## CCDC117 – coiled-coil domain containing 117 in Sus scrofa

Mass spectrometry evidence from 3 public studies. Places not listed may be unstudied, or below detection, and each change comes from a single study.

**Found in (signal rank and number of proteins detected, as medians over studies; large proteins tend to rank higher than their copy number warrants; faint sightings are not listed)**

- endometrium	no. 2500 of 5100 (1 study)
- longissimus dorsi muscle	no. 3100 of 5100 (1 study)
- pancreatic ductal organoids	no. 5100 of 8300 (1 study)

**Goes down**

- longissimus dorsi muscle of large-body Lijiang pigs; 6 months vs 0 months old, large-body Lijiang pigs: quantified only in large 0 mo (n=3)
- longissimus dorsi muscle of small-body Lijiang pigs; 6 months vs 0 months old, small-body Lijiang pigs: quantified only in small 0 mo (n=3)